Title: B630019K06Rik (RIKEN cDNA B630019K06 gene), Mus musculus

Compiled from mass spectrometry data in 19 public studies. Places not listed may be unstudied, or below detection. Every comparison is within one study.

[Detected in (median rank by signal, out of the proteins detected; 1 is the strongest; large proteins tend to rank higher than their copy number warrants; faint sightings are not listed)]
primary neurons	no. 2300 of 9200 (1 study)
hypothalamus	no. 2200 of 6200 (4 studies, 1800 to 2600)
nucleus accumbens	no. 3100 of 5400 (1 study)
brain	no. 3800 of 6700 (7 studies, 3100 to 4200)
thalamus	no. 4900 of 8800 (1 study)
hippocampus	no. 5100 of 7300 (3 studies, 4700 to 5200)
liver	no. 7000 of 11000 (1 study)

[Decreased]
Lin-negative leukemia stem cells sorted from spleens of leukemic mice | Slc6a6 (TauT) knockout vs wild type | 3.8-fold (n=5)

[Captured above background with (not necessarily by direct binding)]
biotinylated proteins captured from hippocampal CA1 pyramidal neurons of mice | PSD95 intrabody-TurboID vs control TurboID, wild-type mice, 1 month | 4.3-fold (n=4)
biotinylated proteins captured from hippocampal CA1 pyramidal neurons of mice | PSD95 intrabody-TurboID vs control TurboID, AppNL-G-F mice, 1 month | 3.7-fold (n=4)
biotinylated proteins captured from hippocampal CA1 pyramidal neurons of mice | PSD95 intrabody-TurboID vs control TurboID, wild-type mice, 6 months | 3.3-fold (n=4)
biotinylated proteins captured from hippocampal CA1 pyramidal neurons of mice | PSD95 intrabody-TurboID vs control TurboID, AppNL-G-F mice, 6 months | 3.5-fold (n=4); this study has 3 more such comparisons